**Phenolphthiocerol/phthiocerol polyketide synthase subunit B (ppsB) in Mycobacterium tuberculosis**

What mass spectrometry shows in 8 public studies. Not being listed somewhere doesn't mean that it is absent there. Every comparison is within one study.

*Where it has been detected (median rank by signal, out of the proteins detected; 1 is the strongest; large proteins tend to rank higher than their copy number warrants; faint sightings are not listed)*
cultured cells: #1000 of 2200 (8 studies, middle half 880 to 1200)

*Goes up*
Mycobacterium tuberculosis H37Ra cells grown in 7H9 medium with OADC; corramycin (0.125x MIC, 5 d) vs DMSO: 1.5-fold (n=4)
cell lysate of Mycobacterium tuberculosis clinical isolate S169 cultures; acid stress pH 4.5 vs pH 6.5: 1.7-fold (n=3)